Lipids in superior parietal white matter of human brain: frontotemporal dementia with GRN mutations versus controls

Postmortem superior parietal white matter was compared between people who died with frontotemporal dementia caused by inherited GRN mutations and age-matched neurologically normal controls. GRN encodes progranulin, a secreted and lysosomal protein made mostly by microglia, and losing one copy is a common genetic cause of FTD with TDP-43 inclusions. The parietal lobe is less severely affected than the frontal lobe in this disease, so changes here may reflect earlier stages of white matter damage. Lipids were extracted, separated by reversed-phase chromatography and measured in negative ion mode against class-specific internal standards.

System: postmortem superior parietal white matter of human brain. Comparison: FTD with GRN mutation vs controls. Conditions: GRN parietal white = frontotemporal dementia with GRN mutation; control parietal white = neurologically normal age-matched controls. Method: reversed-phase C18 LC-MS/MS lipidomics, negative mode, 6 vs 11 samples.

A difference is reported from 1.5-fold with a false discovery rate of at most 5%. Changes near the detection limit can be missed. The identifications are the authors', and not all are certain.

Of 271 compounds compared, 7 were higher and 5 lower in “GRN parietal white” than in “control parietal white”.

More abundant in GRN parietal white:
metabolite	factor
LPE 20:3	3×
LPE 20:2	2.8×
LPE 22:2	2.1×
LPE 18:1	2×
LPE 22:4	1.9×
LPE 20:4	1.8×
LPS 20:2	1.7×

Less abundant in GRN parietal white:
molecule	factor
LPI 18:1	2.3×
PI 18:0_22:5	1.7×
PI 18:1_20:4	1.7×
PI 18:1_22:4	1.6×
PI 18:0_22:4	1.6×

Most of the lipids that rise are lysophosphatidylethanolamines carrying polyunsaturated or monounsaturated chains, which are products of phospholipase cleavage of membrane phospholipids. The lipids that fall are mainly phosphatidylinositols with 20:4, 22:4 or 22:5 chains, along with one lysophosphatidylinositol.